## Shroom2 Protein Shroom2 in Mus musculus [A2ALU4]

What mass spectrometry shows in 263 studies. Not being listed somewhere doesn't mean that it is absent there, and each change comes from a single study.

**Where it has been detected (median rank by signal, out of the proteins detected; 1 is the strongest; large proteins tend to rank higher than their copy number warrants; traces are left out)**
* liver sinusoidal endothelial cells: #580 of 6500 (1 study)
* fetal liver HSPCs: #600 of 3300 (1 study)
* liver endothelial cells: #950 of 4100 (1 study)
* glomeruli: #1600 of 9700 (1 study)
* cultured hippocampal neurons: #1200 of 4400 (1 study)
* midbrain: #1300 of 5100 (1 study)
* corpus callosum: #1400 of 5100 (2 studies, 790 to 2000)
* embryonic cerebral cortex: #1500 of 5300 (1 study)
* olfactory bulb: #1200 of 3600 (3 studies, 160 to 1300)
* frontal cortex: #1500 of 5400 (2 studies, 1300 to 1700)
* striatum: #1600 of 5700 (7 studies, 1300 to 3000)
* cortical neurons (Mus musculus with West Nile virus): #1500 of 4800 (1 study)
* prefrontal cortex: #1600 of 5600 (4 studies, 1300 to 2000)
* thalamus: #2000 of 8800 (1 study)
* glomerulus: #1800 of 6300 (3 studies, 1600 to 3400)
* cerebral cortex: #1600 of 5000 (13 studies, middle half 1600 to 2100)
* hepatoma cells: #2200 of 8600 (1 study)
* mammary tumor cells: #1200 of 2700 (1 study)
* brain: #1800 of 5600 (36 studies, middle half 1500 to 2200)
* podocytes: #1800 of 5500 (2 studies, 1200 to 2300)
* lung fibroblasts: #2000 of 7100 (1 study)
* MH22a cells: #2000 of 6300 (1 study)
* hepatocytes: #2000 of 6600 (3 studies, 1900 to 3600)
* nucleus accumbens: #1900 of 5400 (1 study)
* cortical neurons: #1900 of 5500 (6 studies, 1400 to 2900)
* hypothalamus: #2000 of 6200 (6 studies, 1000 to 3100)
* cortex: #1700 of 4200 (3 studies, 1100 to 2200)
* spinal cord: #1600 of 3400 (4 studies, 840 to 2500)
* forebrain excitatory neurons: #1900 of 4700 (1 study)
* colon epithelial cells: #2300 of 6800 (3 studies, 1700 to 2400)
* cortical cultures: #1800 of 4200 (1 study)
* mIMCD3 cells: #2100 of 5400 (1 study)
* hippocampus: #1900 of 4400 (36 studies, middle half 1400 to 2200)
* hippocampal neurons: #2400 of 7300 (2 studies, 2300 to 2600)
* embryo head: #2500 of 7400 (1 study)
* bEnd.3 cells: #2200 of 5600 (1 study)
* ventral tegmental area: #1700 of 3200 (1 study)
* forebrain: #2600 of 7600 (1 study)
* pancreatic cancer cells: #2600 of 7100 (1 study)
* brainstem: #2200 of 5000 (2 studies, 2100 to 2400)
* LM3 cells: #2400 of 5800 (1 study)
* cortical cultures (Mus musculus with Human alphaherpesvirus 1): #2000 of 4100 (1 study)
* mini-oocytes: #2500 of 6000 (1 study)
* gastruloids: #2400 of 5500 (1 study)
* kidney medullary cells: #2100 of 4200 (1 study)
* sciatic nerve: #2700 of 6400 (5 studies, 1000 to 3400)
* hippocampal CA pyramidal cell layer: #2000 of 3800 (1 study)
* MIN6 cells: #3200 of 8300 (1 study)
* liver: #2800 of 5900 (30 studies, middle half 2200 to 3600)
* oocytes: #2500 of 4700 (2 studies)
* embryonic fibroblasts: #2900 of 6500 (8 studies, middle half 2300 to 3400)
* mixed forebrain culture: #2100 of 3300 (1 study)
* spinal cord neural stem cells: #2700 of 5400 (1 study)
* dentate gyrus: #2600 of 4700 (1 study)
* GT1-7 cells: #2500 of 4200 (1 study)
* cortical astrocytes: #3100 of 6500 (1 study)
* cortico-hippocampal neurons: #2400 of 3800 (1 study)
* primary hepatocytes: #2700 of 4900 (2 studies, 2400 to 3100)
* kidney glomerulus: #3600 of 8800 (1 study)
* circle of Willis: #2500 of 4000 (1 study)
* CGR8 cells: #3100 of 6000 (1 study)
* late 2-cell embryo: #2900 of 5200 (2 studies, 2300 to 3500)
* embryonic stem cells: #3300 of 6400 (10 studies, middle half 2400 to 3900)
* dentate gyrus granule cell layer: #2500 of 3700 (1 study)
* MEF cells: #3000 of 5100 (1 study)
* pancreatic islets: #3900 of 8400 (3 studies, 3100 to 4200)
* kidney: #3500 of 6700 (5 studies, 3200 to 5100)
* primary neurons: #4100 of 9200 (1 study)
* heart: #3200 of 5600 (2 studies, 2600 to 3800)
* pancreas: #3700 of 7400 (2 studies, 3100 to 4400)
* astrocytes: #3600 of 6800 (2 studies, 3100 to 4000)
* cerebellum: #3500 of 6300 (2 studies, 2900 to 4100)
* small cell lung cancer cells: #3300 of 5700 (1 study)
* Paneth cells (Mus musculus with Salmonella enterica): #3000 of 4600 (1 study)
* lung: #3700 of 6800 (10 studies, middle half 2700 to 4300)
* retina: #3900 of 7300 (3 studies, 3200 to 4700)
* Paneth cells: #3100 of 4600 (1 study)
* cancer-associated fibroblasts: #3500 of 5500 (1 study)
* iKras PDAC cells: #3500 of 5100 (1 study)
* blastocyst: #3500 of 5200 (2 studies, 3000 to 4100)
* small intestine: #3600 of 5200 (1 study)
* hippocampal graft (Homo sapiens with Mus musculus): #4400 of 7600 (1 study)
* dorsal root ganglion: #4500 of 7900 (3 studies, 2900 to 4600)
* large intestine: #4300 of 7300 (1 study)
* posterior presomitic mesoderm: #4400 of 7400 (1 study)
* B16-F10 cells: #4400 of 7400 (1 study)
* pluripotent stem cells: #4300 of 7000 (1 study)
* colon epithelium (Mus musculus with Citrobacter rodentium): #4300 of 6300 (1 study)
* primary myoblasts: #4200 of 6000 (1 study)
* cardiac outflow tract: #4300 of 6200 (1 study)
* muscle stem cells: #4500 of 6900 (1 study)
* stomach: #4800 of 7700 (3 studies, 4200 to 5400)
* anterior presomitic mesoderm: #4800 of 7500 (1 study)
* Hepa 1-6 cells: #4900 of 7800 (1 study)
* ovary: #5000 of 7900 (1 study)
* somites: #5000 of 7500 (1 study)
* intestinal epithelial cells: #5000 of 7300 (1 study)
* neuroblastoma tumor: #5500 of 8200 (2 studies, 3900 to 7100)

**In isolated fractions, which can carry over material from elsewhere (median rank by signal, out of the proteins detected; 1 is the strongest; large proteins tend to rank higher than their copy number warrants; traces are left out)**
* frontal cortex, synaptosomes: #300 of 3000 (1 study)
* epiblast stem cells, chromatin: #760 of 4000 (1 study)
* cerebral cortex, cytosol: #1400 of 8200 (1 study)
* hippocampus, cytosol: #1400 of 7800 (1 study)
* cerebral cortex, synaptoneurosomes: #1500 of 8600 (1 study)
* brain endothelial cells, extracellular vesicles: #1200 of 4900 (1 study)
* hippocampus, synaptosomes: #1300 of 4800 (1 study)
* cerebral cortex, synaptosomes: #1700 of 6400 (2 studies, 1400 to 2100)
* bone marrow, cytoplasm: #2300 of 8000 (1 study)

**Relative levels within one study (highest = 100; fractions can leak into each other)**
* late 2-cell embryo 100, 4-cell embryo 80, late 1-cell embryo 63, 8-cell embryo 60, down to blastocyst 38
* brain 100, liver 66, kidney 54
* brain 100, liver 45, kidney 38, small intestine 34, down to gonadal adipose tissue 18
* dorsal spinal cord 100, sciatic nerve 77, dorsal root ganglion 33
* frontal cortex 100, olfactory bulb 94, tectum 88, hippocampus 80, down to cerebellum 29

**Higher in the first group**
* Compound 27 Elovl1 inhibitor (5 days) vs vehicle, in cytoplasmic fraction of bone marrow cells from INR leukemic mice co-cultured with bone marrow endothelial cells: 1.5x (n=3)
* wild-type C. rodentium-attached cells (6 dpi) vs uninfected, in EpCAM+ colonic epithelial cells sorted from distal colon of C57BL/6 mice: 1.4x (n=3)
* CRM12 C. rodentium-attached cells (6 dpi) vs uninfected, in EpCAM+ colonic epithelial cells sorted from distal colon of C57BL/6 mice: 1.4x (n=3)
* 24 h of epiblast-like cell induction vs untreated, in mouse embryonic stem cells (E14TG2a) differentiated towards epiblast-like cells: 1.7x (n=4)
* 48 h of epiblast-like cell induction vs untreated, in mouse embryonic stem cells (E14TG2a) differentiated towards epiblast-like cells: 2.6x (n=4)
* 72 h of epiblast-like cell induction vs untreated, in mouse embryonic stem cells (E14TG2a) differentiated towards epiblast-like cells: 3.6x (n=4)
* Lsd1 knockout vs wild type, in mouse CCE embryonic stem cells: 1.4x (n=4)
* epiblast-like cells (48 h differentiation) vs naive embryonic stem cells, both wild type, in epiblast-like cells differentiated for 48 h from mouse J1 embryonic stem cells vs naive mouse J1 embryonic stem cells cultured in 2i/LIF: 2.8x (n=3)
* wild-type Citrobacter rodentium infection vs uninfected, in intestinal epithelial cells isolated from the colon of mice: 1.3x (n=2)
* 4F mini-oocytes (day 21) vs in vivo fully grown oocytes, in oocyte-like cells (mini-oocytes) induced in culture from mouse embryonic stem cells vs fully grown oocytes collected from ovaries of mice: 2.6x (n=3)
* P0 vs E17, in neocortex lysate of CD-1 mice: 2.6x (n=3)

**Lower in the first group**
* CYLD-deficient vs wild-type, day 3 of reprogramming, in mouse embryonic fibroblasts and early iPSC colonies during reprogramming with Yamanaka factors: 1.8x (n=3)
* CYLD-deficient vs wild-type, day 4 of reprogramming, in mouse embryonic fibroblasts and early iPSC colonies during reprogramming with Yamanaka factors: 2x (n=3)
* day 3 vs day 0 of reprogramming, CYLD-deficient, in mouse embryonic fibroblasts and early iPSC colonies during reprogramming with Yamanaka factors: 1.8x (n=3)
* wild-type LSD1 rescue vs Lsd1 knockout, in mouse CCE embryonic stem cells: 1.3x (n=4)
* catalytic-mutant LSD1 (A540E/K662A) rescue vs Lsd1 knockout, in mouse CCE embryonic stem cells: 1.3x (n=4)
* 48 h vs 0 h, in mouse embryonic stem cell-derived gastruloids: 1.6x (n=3)
* 72 h vs 0 h, in mouse embryonic stem cell-derived gastruloids: 2.7x (n=3)
* 96 h vs 0 h, in mouse embryonic stem cell-derived gastruloids: 3x (n=3)
* 120 h vs 0 h, in mouse embryonic stem cell-derived gastruloids: 7.1x (n=3)
* 24 h 2D culture of primary hepatocytes vs whole liver, in primary hepatocytes isolated from liver of adult male C57BL/6NTac mice and 2D-cultured vs liver of adult male C57BL/6NTac mice: 1.5x (n=8)
* zygotene vs leptotene spermatocytes, in sorted male germ cells from mouse testis: 2.4x (n=3)

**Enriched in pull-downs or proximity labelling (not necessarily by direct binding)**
* astrocyte TurboID pull-down vs tdTomato control pull-down, both PBS-injected, in streptavidin pull-downs of biotinylated proteins from cortex of adult mice with astrocyte-specific AAV expression: 4.2x (n=3)
* astrocyte TurboID pull-down vs tdTomato control pull-down, both LPS-injected, in streptavidin pull-downs of biotinylated proteins from cortex of adult mice with astrocyte-specific AAV expression: 4.6x (n=3)
* TH-Cre;Rosa26-TurboID biotinylated-protein pull-down vs wild-type without TurboID, in streptavidin pull-downs from brainstem of adult mice: 2.7x (n=3)
* Homer1 intrabody-TurboID vs control TurboID, in biotinylated proteins captured from hippocampal CA1 pyramidal neurons of mice: 3.8x (n=4)
* BirA*-TRIP6 proximity labelling vs BirA* alone, in streptavidin pull-downs of biotinylated proteins from mouse im-PSC-C2 pancreatic fibroblasts: quantified only in TRIP6 bait (n=3)
* PSD-targeted TurboID vs no TurboID, in streptavidin pull-downs from somatosensory cortex of Sim1-Cre mice (layer 5 PT neurons): quantified only in Sim1 PSD (n=2)
* Anxa1-Cre APEX2 pull-down vs Cre-negative control, Lrrk2 G2019S vehicle, in streptavidin pull-downs of APEX2-biotinylated proteins from the striatum of adult mice with Anxa1-Cre-targeted dopamine axons: 6.6x (n=3)

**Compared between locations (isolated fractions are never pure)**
* isolated brain endothelial cells vs full brain tissue, in Mus musculus: 4.5x lower (n=4)
* cerebellum vs frontal cortex, in Mus musculus: 3.5x lower (n=8)
* dorsal spinal cord vs dorsal root ganglia, in Mus musculus: 3x higher (n=6)
* kidney vs brain, in Mus musculus: 1.9x lower (n=2)
* kidney vs liver, ZT4, in Mus musculus nuclear extract: 1.6x lower (n=3)
* liver vs brain, in Mus musculus: 1.5x lower (n=2)

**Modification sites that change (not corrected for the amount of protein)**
* S1089 phosphorylation (A2ALU4): high KCl (56 mM, 5 min) vs low KCl (5.6 mM, 5 min), in cultured hippocampal neurons from mouse embryos (DIV21): 1.7x higher (n=4)
* S1089 phosphorylation (A2ALU4): pilocarpine-induced status epilepticus vs mock treatment, both 4 h after, diazepam given to both, in hippocampus of adult male C57BL/6N mice: 1.4x lower (n=4)
* S1153 and/or T1154 phosphorylation (A2ALU4): 72 h of epiblast-like cell induction vs untreated, in mouse embryonic stem cells (E14TG2a) differentiated towards epiblast-like cells: 3.3x higher (n=4)
* S1165 phosphorylation (A2ALU4): 72 h of epiblast-like cell induction vs untreated, in mouse embryonic stem cells (E14TG2a) differentiated towards epiblast-like cells: 2.4x higher (n=4)
* S200 phosphorylation (A2ALU4): 72 h of epiblast-like cell induction vs untreated, in mouse embryonic stem cells (E14TG2a) differentiated towards epiblast-like cells: 7.1x higher (n=4)
* S201 phosphorylation (A2ALU4): 72 h of epiblast-like cell induction vs untreated, in mouse embryonic stem cells (E14TG2a) differentiated towards epiblast-like cells: 21x higher (n=4)
* S236 phosphorylation (A2ALU4): 32 °C vs 37 °C, both in 350 mOsm/l medium, in quiescent primary lung fibroblasts from mice, grown to confluence in culture: 1.6x lower (n=2)
* S318 phosphorylation (A2ALU4): long-acting glucagon analogue vs vehicle, chow diet, in liver of mice: 1.7x lower (n=4)
* S328 phosphorylation (A2ALU4): 32 °C vs 37 °C, both in 350 mOsm/l medium, in quiescent primary lung fibroblasts from mice, grown to confluence in culture: 1.6x lower (n=2)
* S330 phosphorylation (A2ALU4): 30 min of epiblast-like cell induction vs untreated, in mouse embryonic stem cells (E14TG2a) differentiated towards epiblast-like cells: 5x lower (n=4)
* S330 phosphorylation (A2ALU4): 1 h of epiblast-like cell induction vs untreated, in mouse embryonic stem cells (E14TG2a) differentiated towards epiblast-like cells: 5.5x lower (n=4)
* S330 phosphorylation (A2ALU4): 24 h of epiblast-like cell induction vs untreated, in mouse embryonic stem cells (E14TG2a) differentiated towards epiblast-like cells: 3.3x lower (n=4)
* S676 phosphorylation (A2ALU4): 32 °C vs 37 °C, both in 350 mOsm/l medium, in quiescent primary lung fibroblasts from mice, grown to confluence in culture: 1.4x lower (n=2)
* S798 phosphorylation (A2ALU4): long-acting glucagon analogue vs vehicle, chow diet, in liver of mice: 1.9x lower (n=4)
* S935 phosphorylation (A2ALU4): HBSS starvation (1 h) vs fed DMEM, in ULK1-re-expressing cells, in ULK1/ULK2 double knockout mouse embryonic fibroblasts: 5.9x higher (n=5)
* S935 phosphorylation (A2ALU4): long-acting glucagon analogue vs vehicle, chow diet, in liver of mice: 2.4x lower (n=4)
* S935 phosphorylation (A2ALU4): 32 °C vs 37 °C, both in 350 mOsm/l medium, in quiescent primary lung fibroblasts from mice, grown to confluence in culture: 1.5x lower (n=2)
* S960 phosphorylation (A2ALU4): HBSS starvation (1 h) vs fed DMEM, in ULK1-re-expressing cells, in ULK1/ULK2 double knockout mouse embryonic fibroblasts: 2.9x higher (n=5)
* T137 phosphorylation (A2ALU4): 4OHT induction of cRAF-ErT2 (2 h) vs non-induced, both with DMSO, in Erk1-knockout, Erk2-null mouse embryonic stem cells expressing analogue-sensitive Erk2 Q103A and inducible cRAF-ErT2: 1.7x higher (n=3)
* T137 phosphorylation (A2ALU4): 1-NM-PP1 vs DMSO pretreatment, both with 4OHT induction, in Erk1-knockout, Erk2-null mouse embryonic stem cells expressing analogue-sensitive Erk2 Q103A and inducible cRAF-ErT2: 1.6x lower (n=3)
* T820 phosphorylation (A2ALU4): long-acting glucagon analogue vs vehicle, chow diet, in liver of mice: 1.6x lower (n=4)